rps1201 – Small ribosomal subunit protein eS12A, Schizosaccharomyces pombe

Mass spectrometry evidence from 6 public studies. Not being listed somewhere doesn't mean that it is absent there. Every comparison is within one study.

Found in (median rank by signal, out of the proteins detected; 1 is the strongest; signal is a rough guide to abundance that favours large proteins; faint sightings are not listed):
- cultured cells  rank 210 of 1800 (4 studies, 120 to 360)

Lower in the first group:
- phosphate-free medium for 4 h vs before starvation, in Schizosaccharomyces pombe whole-cell lysates: 1.4×
- phosphate-free medium for 8 h vs before starvation, in Schizosaccharomyces pombe whole-cell lysates: 1.9×
- phosphate-free medium for 12 h vs before starvation, in Schizosaccharomyces pombe whole-cell lysates: 2.9×
- phosphate-free medium for 24 h vs before starvation, in Schizosaccharomyces pombe whole-cell lysates: 4×

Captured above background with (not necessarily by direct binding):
- Hap2-GFP pull-down vs untagged control, in anti-GFP pull-downs from fission yeast cells: 2.8× (n=3)